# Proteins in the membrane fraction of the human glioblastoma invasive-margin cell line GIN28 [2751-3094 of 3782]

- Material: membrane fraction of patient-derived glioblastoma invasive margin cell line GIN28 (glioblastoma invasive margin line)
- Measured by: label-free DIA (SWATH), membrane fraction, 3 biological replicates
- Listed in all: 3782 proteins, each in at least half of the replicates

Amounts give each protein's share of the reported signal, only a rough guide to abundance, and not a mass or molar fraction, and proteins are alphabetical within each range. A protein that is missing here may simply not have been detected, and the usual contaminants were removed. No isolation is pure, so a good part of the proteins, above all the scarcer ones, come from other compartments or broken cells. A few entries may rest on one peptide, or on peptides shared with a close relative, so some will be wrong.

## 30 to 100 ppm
gene,description,known_location
ABI1,Abl interactor 1,cytoplasm and nucleus
AKAP12,A-kinase anchor protein 12,cytoplasm and cell cortex
ALG6,"Dolichyl pyrophosphate Man9GlcNAc2 alpha-1,3-glucosyltransferase",endoplasmic reticulum
ANKRD13A,Ankyrin repeat domain-containing protein 13A,cell membrane and late endosome
ATP7A,Copper-transporting ATPase 1,Golgi and cell membrane
BET1L,BET1-like protein,Golgi
CARD19,Caspase recruitment domain-containing protein 19,nucleus and endoplasmic reticulum
CBR3,Carbonyl reductase [NADPH] 3,cytoplasm
CCNK,Cyclin-K,nucleus
D2HGDH,"D-2-hydroxyglutarate dehydrogenase, mitochondrial",mitochondrion
DTD1,D-aminoacyl-tRNA deacylase 1,nucleus and cytoplasm
EXOSC2,Exosome complex component RRP4,cytoplasm and nucleus
FASTKD2,"FAST kinase domain-containing protein 2, mitochondrial",mitochondrion
FMNL2,Formin-like protein 2,cytoplasm
FUCA1,Tissue alpha-L-fucosidase,lysosome
GLIPR1,Glioma pathogenesis-related protein 1,membrane
GSK3B,Glycogen synthase kinase-3 beta,cytoplasm and nucleus
HDGFL2,Hepatoma-derived growth factor-related protein 2,nucleus and cytoplasm
HGSNAT,Heparan-alpha-glucosaminide N-acetyltransferase,lysosome
JTB,Protein JTB,membrane and mitochondrion
LMNB1,Lamin-B1,nucleus
LRCH3,DISP complex protein LRCH3,cytoplasm
LRRC57,Leucine-rich repeat-containing protein 57,membrane
MAN1A2,"Mannosyl-oligosaccharide 1,2-alpha-mannosidase IB",Golgi
MYO1E,Unconventional myosin-Ie,cytoplasm and cytoskeleton
PAPSS1,Bifunctional 3'-phosphoadenosine 5'-phosphosulfate synthase 1,
PIEZO1,Piezo-type mechanosensitive ion channel component 1,endoplasmic reticulum and cell membrane
PPAN,Suppressor of SWI4 1 homolog,nucleus and nucleolus
PPP5C,Serine/threonine-protein phosphatase 5,nucleus and cytoplasm
PRMT3,Protein arginine N-methyltransferase 3,cytoplasm and cytosol
PRPS2,Ribose-phosphate pyrophosphokinase 2,
PTBP2,Polypyrimidine tract-binding protein 2,nucleus
RABAC1,Prenylated Rab acceptor protein 1,cell membrane and cytoplasm
RETREG3,Reticulophagy regulator 3,endoplasmic reticulum
RIC8A,Chaperone Ric-8A,cytoplasm and cell cortex
SLMAP,Sarcolemmal membrane-associated protein,cell membrane and sarcolemma
TGOLN2,Trans-Golgi network integral membrane protein 2,cell membrane and Golgi
THUMPD3,tRNA (guanine(6)-N(2))-methyltransferase THUMP3,cytoplasm
THYN1,Thymocyte nuclear protein 1,nucleus
TMEM258,Dolichyl-diphosphooligosaccharide--protein glycosyltransferase subunit TMEM258,membrane and endoplasmic reticulum
TNKS1BP1,182 kDa tankyrase-1-binding protein,nucleus and cytoplasm
TOMM22,Mitochondrial import receptor subunit TOM22 homolog,mitochondrion
TTYH3,Protein tweety homolog 3,cell membrane
UPP1,Uridine phosphorylase 1,
UQCC1,Ubiquinol-cytochrome c reductase complex assembly factor 1,mitochondrion and cytoplasmic vesicle
VPS52,Vacuolar protein sorting-associated protein 52 homolog,Golgi and endosome membrane
ZNF622,Cytoplasmic 60S subunit biogenesis factor ZNF622,cytoplasm and nucleus

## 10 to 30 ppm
symbol,protein_name,known_location
AASDHPPT,L-aminoadipate-semialdehyde dehydrogenase-phosphopantetheinyl transferase,cytoplasm and cytosol
ABHD6,Monoacylglycerol lipase ABHD6,late endosome membrane and lysosome
ABI2,Abl interactor 2,cytoplasm and nucleus
ACBD5,Acyl-CoA-binding domain-containing protein 5,peroxisome
ACSL5,Long-chain-fatty-acid--CoA ligase 5,mitochondrion and endoplasmic reticulum
ADAM17,Disintegrin and metalloproteinase domain-containing protein 17,cell membrane
ADSS2,Adenylosuccinate synthetase isozyme 2,cytoplasm and mitochondrion
AFAP1,Actin filament-associated protein 1,cytoplasm and cytoskeleton
AIP,AH receptor-interacting protein,cytoplasm
AMFR,E3 ubiquitin-protein ligase AMFR,endoplasmic reticulum
ANKRD17,Ankyrin repeat domain-containing protein 17,cytoplasm and nucleus
AP3M2,AP-3 complex subunit mu-2,Golgi and cytoplasmic vesicle membrane
APLP2,Amyloid beta precursor like protein 2,cell membrane and nucleus
ARAF,Serine/threonine-protein kinase A-Raf,
ARHGAP17,Rho GTPase-activating protein 17,membrane and cytoplasm
ARL8A,ADP-ribosylation factor-like protein 8A,late endosome membrane and lysosome
ASCC1,Activating signal cointegrator 1 complex subunit 1,nucleus
ASCC2,Activating signal cointegrator 1 complex subunit 2,nucleus
B4GALT7,"Beta-1,4-galactosyltransferase 7",Golgi
B4GAT1,"Beta-1,4-glucuronyltransferase 1",Golgi
BCCIP,BRCA2 and CDKN1A-interacting protein,nucleus and cytoplasm
BCL2L1,Bcl-2-like protein 1,mitochondrion and cytoplasmic vesicle
BCLAF1,Bcl-2-associated transcription factor 1,cytoplasm and nucleus
BCS1L,Mitochondrial chaperone BCS1,mitochondrion
BDH1,"D-beta-hydroxybutyrate dehydrogenase, mitochondrial",mitochondrion
BRAP,BRCA1-associated protein,cytoplasm
C1GALT1,Glycoprotein-N-acetylgalactosamine 3-beta-galactosyltransferase 1,membrane
C1GALT1C1,C1GALT1-specific chaperone 1,membrane
CASK,Peripheral plasma membrane protein CASK,nucleus and cytoplasm
CBX3,Chromobox protein homolog 3,nucleus
CCDC86,Coiled-coil domain-containing protein 86,nucleus and chromosome
CCDC93,Coiled-coil domain-containing protein 93,early endosome
CCNB1,G2/mitotic-specific cyclin-B1,cytoplasm and nucleus
CDC23,Cell division cycle protein 23 homolog,
CDC27,Cell division cycle protein 27 homolog,nucleus and cytoplasm
CDK5,Cyclin-dependent kinase 5,cytoplasm and nucleus
CFAP20,Cilia- and flagella-associated protein 20,nucleus and cytoplasm
CHCHD1,Small ribosomal subunit protein mS37,mitochondrion and nucleus
CHST14,Carbohydrate sulfotransferase 14,Golgi
CIT,Citron Rho-interacting kinase,cytoplasm
COASY,Bifunctional coenzyme A synthase,cytoplasm and mitochondrion
COPS6,COP9 signalosome complex subunit 6,nucleus and cytoplasm
CORO2B,Coronin-2B,cytoplasm and cytoskeleton
CRELD2,Protein disulfide isomerase CRELD2,endoplasmic reticulum
CRIPT,Cysteine-rich PDZ-binding protein,cytoplasm and synapse
CRYZL1,Quinone oxidoreductase-like protein 1,early endosome
CSNK2A2,Casein kinase II subunit alpha',nucleus and cytoplasm
CTDSP1,Carboxy-terminal domain RNA polymerase II polypeptide A small phosphatase 1,nucleus
CTNNBL1,Beta-catenin-like protein 1,nucleus and cytoplasm
CWF19L1,CWF19-like protein 1,
CYB561D2,Transmembrane reductase CYB561D2,endoplasmic reticulum and cytoplasmic vesicle membrane
CYB5A,Cytochrome b5,endoplasmic reticulum and microsome membrane
CYBRD1,Plasma membrane ascorbate-dependent reductase CYBRD1,cell membrane and apical cell membrane
CYFIP2,Cytoplasmic FMR1-interacting protein 2,cytoplasm and nucleus
DCBLD2,"Discoidin, CUB and LCCL domain-containing protein 2",membrane
DCPS,m7GpppX diphosphatase,cytoplasm and nucleus
DCUN1D3,DCN1-like protein 3,cell membrane and cytoplasm
DDX10,Probable ATP-dependent RNA helicase DDX10,cytoplasm and nucleus
DDX28,Probable ATP-dependent RNA helicase DDX28,nucleus and mitochondrion
DDX3Y,ATP-dependent RNA helicase DDX3Y,cytoplasm and nucleus
DDX47,Probable ATP-dependent RNA helicase DDX47,nucleus and nucleolus
DHODH,"Dihydroorotate dehydrogenase (quinone), mitochondrial",mitochondrion
DIP2B,Disco-interacting protein 2 homolog B,cell projection and dendrite
DNAJC2,DnaJ homolog subfamily C member 2,nucleus and cytoplasm
DUSP3,Dual specificity protein phosphatase 3,nucleus and cytoplasm
EBNA1BP2,Probable rRNA-processing protein EBP2,nucleus and nucleolus
EIF4E2,Eukaryotic translation initiation factor 4E type 2,cytoplasm and p-body
ELP1,Elongator complex protein 1,cytoplasm and nucleus
EML4,Echinoderm microtubule-associated protein-like 4,cytoplasm and cytoskeleton
ENDOG,"Endonuclease G, mitochondrial",mitochondrion
EPB41L1,Band 4.1-like protein 1,cytoplasm and cytoskeleton
EPN1,Epsin-1,cytoplasm and cell membrane
ERC1,ELKS/Rab6-interacting/CAST family member 1,cytoplasm and cytoskeleton
EXOC1,Exocyst complex component 1,midbody and midbody ring
EXOC2,Exocyst complex component 2,midbody and midbody ring
EXOSC1,Exosome complex component CSL4,nucleus and nucleolus
EXOSC8,Exosome complex component RRP43,cytoplasm and nucleus
EXOSC9,Exosome complex component RRP45,cytoplasm and nucleus
FADS1,Acyl-CoA (8-3)-desaturase,endoplasmic reticulum and mitochondrion
FAH,Fumarylacetoacetase,
FAM120C,Constitutive coactivator of PPAR-gamma-like protein 2,
FARP1,"FERM, ARHGEF and pleckstrin domain-containing protein 1",cell membrane and synapse
FGFR1,Fibroblast growth factor receptor 1,cell membrane and nucleus
GALNT1,Polypeptide N-acetylgalactosaminyltransferase 1,Golgi and secreted
GATD1,Glutamine amidotransferase-like class 1 domain-containing protein 1,secreted and early endosome
GDAP1,Ganglioside-induced differentiation-associated protein 1,mitochondrion and cytoplasm
GEMIN5,Gem-associated protein 5,nucleus and nucleoplasm
GFM2,"Ribosome-releasing factor 2, mitochondrial",mitochondrion
GHDC,GH3 domain-containing protein,endoplasmic reticulum and nucleus
GLRX,Glutaredoxin-1,cytoplasm
GMPPA,Mannose-1-phosphate guanylyltransferase regulatory subunit alpha,cytoplasm
GNG5B/GNG5,Guanine nucleotide-binding protein G(I)/G(S)/G(O) subunit gamma-5B,cell membrane
GOLM1,Golgi membrane protein 1,Golgi
GPR107,Protein GPR107,cell membrane and Golgi
GRN,Progranulin,secreted and lysosome
GSPT2,Eukaryotic peptide chain release factor GTP-binding subunit ERF3B,cytoplasm
GTF3C4,General transcription factor 3C polypeptide 4,nucleus
GTF3C5,General transcription factor 3C polypeptide 5,nucleus
GUSB,Beta-glucuronidase,lysosome
HLA-DRA,"HLA class II histocompatibility antigen, DR alpha chain",cell membrane and endoplasmic reticulum
HNRNPLL,Heterogeneous nuclear ribonucleoprotein L-like,
HSPG2,Basement membrane-specific heparan sulfate proteoglycan core protein,secreted and extracellular space
HTRA2,"Serine protease HTRA2, mitochondrial",mitochondrion and endoplasmic reticulum
IFITM3,Interferon-induced transmembrane protein 3,cell membrane and late endosome membrane
IGFBP7,Insulin-like growth factor-binding protein 7,secreted
IPO9,Importin-9,cytoplasm and nucleus
ISCA1,"Iron-sulfur cluster assembly 1 homolog, mitochondrial",mitochondrion
ITM2B,Integral membrane protein 2B,Golgi and cell membrane
KIF13B,Kinesin-like protein KIF13B,cytoplasm and cytoskeleton
KRR1,KRR1 small subunit processome component homolog,nucleus and nucleolus
KRT19,"Keratin, type I cytoskeletal 19",
LANCL2,LanC-like protein 2,nucleus and cytoplasm
LARP4B,La-related protein 4B,cytoplasm and cytosol
LDAH,Lipid droplet-associated hydrolase,lipid droplet and endoplasmic reticulum
LGALS8,Galectin-8,cytoplasmic vesicle and cytoplasm
LMBRD1,Lysosomal cobalamin transport escort protein LMBD1,endoplasmic reticulum and lysosome
LMNB2,Lamin-B2,nucleus
LRRFIP2,Leucine-rich repeat flightless-interacting protein 2,
LSM14A,Protein LSM14 homolog A,cytoplasm and p-body
LSM3,U6 snRNA-associated Sm-like protein LSm3,nucleus
LYPLAL1,Lysophospholipase-like protein 1,cytoplasm and cytosol
LYRM7,Complex III assembly factor LYRM7,mitochondrion
MAN2B1,Lysosomal alpha-mannosidase,lysosome
MAP1S,Microtubule-associated protein 1S,nucleus and cytoplasm
MAP2K3,Dual specificity mitogen-activated protein kinase kinase 3,
MAPK14,Mitogen-activated protein kinase 14,cytoplasm and nucleus
MARCKS,Myristoylated alanine-rich C-kinase substrate,cell membrane and cytoplasm
MCCC1,"Methylcrotonoyl-CoA carboxylase subunit alpha, mitochondrial",mitochondrion
MDC1,Mediator of DNA damage checkpoint protein 1,nucleus and chromosome
MED1,Mediator of RNA polymerase II transcription subunit 1,nucleus
MED23,Mediator of RNA polymerase II transcription subunit 23,nucleus
METTL1,tRNA (guanine-N(7)-)-methyltransferase,nucleus
MFF,Mitochondrial fission factor,mitochondrion and peroxisome
MFSD10,Major facilitator superfamily domain-containing protein 10,nucleus and cell membrane
MGME1,Mitochondrial genome maintenance exonuclease 1,mitochondrion
MORF4L1,Mortality factor 4-like protein 1,nucleus
MRM1,"rRNA methyltransferase 1, mitochondrial",mitochondrion
MRPL34,Large ribosomal subunit protein bL34m,mitochondrion
MRPL51,Large ribosomal subunit protein mL51,mitochondrion
MRPS10,Small ribosomal subunit protein uS10m,mitochondrion
MRPS11,Small ribosomal subunit protein uS11m,mitochondrion
MRPS14,Small ribosomal subunit protein uS14m,mitochondrion
MSRB2,"Methionine-R-sulfoxide reductase B2, mitochondrial",mitochondrion
MTA2,Metastasis-associated protein MTA2,nucleus
MTAP,S-methyl-5'-thioadenosine phosphorylase,cytoplasm and nucleus
MTPAP,"Poly(A) RNA polymerase, mitochondrial",cytoplasm and mitochondrion
MTX1,Metaxin-1,membrane and mitochondrion
MTX3,Metaxin-3,mitochondrion
MUL1,Mitochondrial ubiquitin ligase activator of NFKB 1,mitochondrion and peroxisome
MXRA8,Matrix remodeling-associated protein 8,cell membrane and cell junction
NAGA,Alpha-N-acetylgalactosaminidase,lysosome
NAGLU,Alpha-N-acetylglucosaminidase,lysosome
NAV1,Neuron navigator 1,cytoplasm and cytoskeleton
NEMF,Ribosome quality control complex subunit NEMF,cytoplasm and cytosol
NF2,Merlin,cell projection and filopodium membrane
NFIC,Nuclear factor 1 C-type,nucleus
NHP2,H/ACA ribonucleoprotein complex subunit 2,nucleus and nucleolus
NLRX1,NLR family member X1,mitochondrion
NOMO2,BOS complex subunit NOMO2,endoplasmic reticulum
NUP160,Nuclear pore complex protein Nup160,nucleus and nuclear pore complex
NUP37,Nucleoporin Nup37,chromosome and centromere
OCRL,Inositol polyphosphate 5-phosphatase OCRL,cytoplasmic vesicle and phagosome membrane
ODR4,Protein odr-4 homolog,membrane
OGT,UDP-N-acetylglucosamine--peptide N-acetylglucosaminyltransferase 110 kDa subunit,nucleus and cytoplasm
ORMDL3,ORM1-like protein 3,endoplasmic reticulum
OS9,Protein OS-9,endoplasmic reticulum
OSBPL10,Oxysterol-binding protein-related protein 10,cytoplasm and cytoskeleton
OSGEPL1,"tRNA N6-adenosine threonylcarbamoyltransferase, mitochondrial",mitochondrion
OXSM,"3-oxoacyl-[acyl-carrier-protein] synthase, mitochondrial",mitochondrion
PANX1,Pannexin-1,cell membrane and endoplasmic reticulum
PAPSS2,Bifunctional 3'-phosphoadenosine 5'-phosphosulfate synthase 2,
PARP14,Protein mono-ADP-ribosyltransferase PARP14,nucleus and cytoplasm
PARP4,Protein mono-ADP-ribosyltransferase PARP4,cytoplasm and nucleus
PDCD11,Protein RRP5 homolog,nucleus and nucleolus
PDCD5,Programmed cell death protein 5,
PDE1C,"Dual specificity calcium/calmodulin-dependent 3',5'-cyclic nucleotide phosphodiesterase 1C",lysosome
PDS5B,Sister chromatid cohesion protein PDS5 homolog B,nucleus
PDXP,Chronophin,cytoplasm and cytosol
PEX3,Peroxisomal biogenesis factor 3,peroxisome
PHLDB1,Pleckstrin homology-like domain family B member 1,
PHPT1,14 kDa phosphohistidine phosphatase,cytoplasm
PISD,"Phosphatidylserine decarboxylase proenzyme, mitochondrial",mitochondrion and cytoplasm
PLA2G15,Lysosomal phospholipase A and acyltransferase,lysosome and secreted
PLCB3,"1-phosphatidylinositol 4,5-bisphosphate phosphodiesterase beta-3",cytoplasm and membrane
PNP,Purine nucleoside phosphorylase,cytoplasm
POLR1D,DNA-directed RNA polymerases I and III subunit RPAC2,nucleus and nucleolus
PPIL3,Peptidyl-prolyl cis-trans isomerase-like 3,
PPOX,Protoporphyrinogen oxidase,mitochondrion
PRKACA,cAMP-dependent protein kinase catalytic subunit alpha,cytoplasm and cell membrane
PRPF6,Pre-mRNA-processing factor 6,nucleus and nucleoplasm
PRXL2C,Peroxiredoxin-like 2C,
PSPH,Phosphoserine phosphatase,cytoplasm and cytosol
PTPN2,Tyrosine-protein phosphatase non-receptor type 2,endoplasmic reticulum and nucleus
PTPRF,Receptor-type tyrosine-protein phosphatase F,membrane
RAB11FIP5,Rab11 family-interacting protein 5,cytoplasm and recycling endosome membrane
RAE1,mRNA export factor RAE1,cytoplasm and nucleus
RANBP3,Ran-binding protein 3,cytoplasm and nucleus
RANBP6,Ran-binding protein 6,cytoplasm and nucleus
RAP1GDS1,Rap1 GTPase-GDP dissociation stimulator 1,cytoplasm and cytosol
RAPH1,Ras-associated and pleckstrin homology domains-containing protein 1,cell membrane and cell projection
RASA1,Ras GTPase-activating protein 1,cytoplasm
RBPMS,RNA-binding protein with multiple splicing,nucleus and cytoplasm
RCC1L,RCC1-like G exchanging factor-like protein,mitochondrion
RCN3,Reticulocalbin-3,endoplasmic reticulum
REEP4,Receptor expression-enhancing protein 4,endoplasmic reticulum
REXO4,RNA exonuclease 4,nucleus and nucleolus
RHOBTB3,Rho-related BTB domain-containing protein 3,Golgi
RMND1,Required for meiotic nuclear division protein 1 homolog,mitochondrion
RND3,Rho-related GTP-binding protein RhoE,Golgi
RNPS1,RNA-binding protein with serine-rich domain 1,nucleus and cytoplasm
RO60,RNA-binding protein RO60,cytoplasm
RPS6KA3,Ribosomal protein S6 kinase alpha-3,nucleus and cytoplasm
RRS1,Ribosome biogenesis regulatory protein homolog,nucleus and nucleolus
SCAF4,SR-related and CTD-associated factor 4,nucleus
SCYL1,N-terminal kinase-like protein,cytoplasm and cytoskeleton
SDF4,45 kDa calcium-binding protein,Golgi and cytoplasm
SDHC,"Succinate dehydrogenase cytochrome b560 subunit, mitochondrial",mitochondrion
SEC24B,Protein transport protein Sec24B,cytoplasmic vesicle and copii-coated vesicle membrane
SELENOS,Selenoprotein S,endoplasmic reticulum and cytoplasm
SEPHS1,"Selenide, water dikinase 1",cell membrane and nucleus
SF3B6,Splicing factor 3B subunit 6,nucleus
SHOC2,Leucine-rich repeat protein SHOC-2,cytoplasm and nucleus
SLC20A1,Sodium-dependent phosphate transporter 1,cell membrane
SLC25A19,Mitochondrial thiamine pyrophosphate carrier,mitochondrion
SLC25A40,Mitochondrial glutathione transporter SLC25A40,mitochondrion
SLC29A1,Equilibrative nucleoside transporter 1,basolateral cell membrane and apical cell membrane
SLC30A1,Proton-coupled zinc antiporter SLC30A1,cell membrane and basolateral cell membrane
SLC35A2,UDP-galactose translocator,endoplasmic reticulum and Golgi
SLC35E1,Solute carrier family 35 member E1,membrane
SLC39A7,Zinc transporter SLC39A7,endoplasmic reticulum and Golgi
SLC9A7,Sodium/hydrogen exchanger 7,Golgi and recycling endosome membrane
SMARCA4,SWI/SNF-related matrix-associated actin-dependent regulator of chromatin subfamily A member 4,nucleus
SMARCA5,SWI/SNF-related matrix-associated actin-dependent regulator of chromatin subfamily A member 5,nucleus and chromosome
SMARCB1,SWI/SNF-related matrix-associated actin-dependent regulator of chromatin subfamily B member 1,nucleus
SMDT1,"Essential MCU regulator, mitochondrial",mitochondrion
SMU1,WD40 repeat-containing protein SMU1,cytoplasm and nucleus
SNX27,Sorting nexin-27,early endosome membrane and cytoplasm
SNX9,Sorting nexin-9,cytoplasmic vesicle membrane and cell membrane
SPART,Spartin,cytoplasm and midbody
SPC25,Kinetochore protein Spc25,nucleus and chromosome
SPG7,Mitochondrial inner membrane m-AAA protease component paraplegin,mitochondrion
SRPK1,SRSF protein kinase 1,cytoplasm and nucleus
SRRM1,Serine/arginine repetitive matrix protein 1,nucleus
SSU72,RNA polymerase II subunit A C-terminal domain phosphatase SSU72,nucleus and cytoplasm
STAM,Signal transducing adapter molecule 1,cytoplasm and early endosome membrane
STAMBP,STAM-binding protein,nucleus and membrane
STARD3,StAR-related lipid transfer protein 3,late endosome membrane
STRIP1,Striatin-interacting protein 1,cytoplasm
STX10,Syntaxin-10,Golgi
STX18,Syntaxin-18,endoplasmic reticulum and Golgi
SURF1,Surfeit locus protein 1,mitochondrion
SV2A,Synaptic vesicle glycoprotein 2A,presynapse and cytoplasmic vesicle
TBC1D24,TBC1 domain family member 24,cell membrane and cytoplasm
TBL1XR1,F-box-like/WD repeat-containing protein TBL1XR1,nucleus
TBL3,Transducin beta-like protein 3,nucleus and nucleolus
TCAF2,TRPM8 channel-associated factor 2,cell membrane
TEX10,Testis-expressed protein 10,nucleus and nucleoplasm
THNSL1,Threonine synthase-like 1,
THOC6,THO complex subunit 6,nucleus
TIA1,Cytotoxic granule associated RNA binding protein TIA1,nucleus and cytoplasm
TIMM21,Mitochondrial import inner membrane translocase subunit Tim21,mitochondrion
TIMM22,Mitochondrial import inner membrane translocase subunit Tim22,mitochondrion
TIMM29,Mitochondrial import inner membrane translocase subunit Tim29,mitochondrion
TMEM115,Transmembrane protein 115,Golgi
TMEM222,Transmembrane protein 222,membrane and cell projection
TMEM245,Transmembrane protein 245,membrane
TMEM256,Transmembrane protein 256,membrane
TMUB1,Transmembrane and ubiquitin-like domain-containing protein 1,membrane and postsynaptic cell membrane
TMX4,Thioredoxin-related transmembrane protein 4,nucleus and endoplasmic reticulum
TNFRSF10B,Tumor necrosis factor receptor superfamily member 10B,membrane
TNS3,Tensin-3,cell junction and focal adhesion
TRAF1,TNF receptor-associated factor 1,
TRAPPC1,Trafficking protein particle complex subunit 1,Golgi and endoplasmic reticulum
TRIP6,Thyroid receptor-interacting protein 6,cytoplasm and cytoskeleton
TRNT1,"CCA tRNA nucleotidyltransferase 1, mitochondrial",mitochondrion and cytoplasm
TSPAN6,Tetraspanin-6,membrane
TTC1,Tetratricopeptide repeat protein 1,
TXNDC9,Thioredoxin domain-containing protein 9,cytoplasm and nucleus
UAP1L1,UDP-N-acetylhexosamine pyrophosphorylase-like protein 1,
UBE2A,Ubiquitin-conjugating enzyme E2 A,late endosome and lysosome
UBE2L6,Ubiquitin/ISG15-conjugating enzyme E2 L6,
UBE2Z,Ubiquitin-conjugating enzyme E2 Z,cytoplasm and nucleus
UBR4,E3 ubiquitin-protein ligase UBR4,cytoplasm and cytoskeleton
UGCG,Ceramide glucosyltransferase,Golgi
ULBP2,UL16-binding protein 2,cell membrane and endoplasmic reticulum
UPF2,Regulator of nonsense transcripts 2,cytoplasm and perinuclear region
USP15,Ubiquitin carboxyl-terminal hydrolase 15,cytoplasm and nucleus
UTP18,U3 small nucleolar RNA-associated protein 18 homolog,nucleus and nucleolus
VAC14,Protein VAC14 homolog,endosome membrane and microsome membrane
VPS4B,Vacuolar protein sorting-associated protein 4B,late endosome membrane
VPS53,Vacuolar protein sorting-associated protein 53 homolog,Golgi and endosome membrane
WASF2,Actin-binding protein WASF2,cytoplasm and cytoskeleton
WASHC4,WASH complex subunit 4,early endosome
XYLT2,Xylosyltransferase 2,Golgi and secreted
YTHDC2,3'-5' RNA helicase YTHDC2,cytoplasm and perinuclear region
ZC3H7B,Zinc finger CCCH domain-containing protein 7B,nucleus
ZRANB2,Zinc finger Ran-binding domain-containing protein 2,nucleus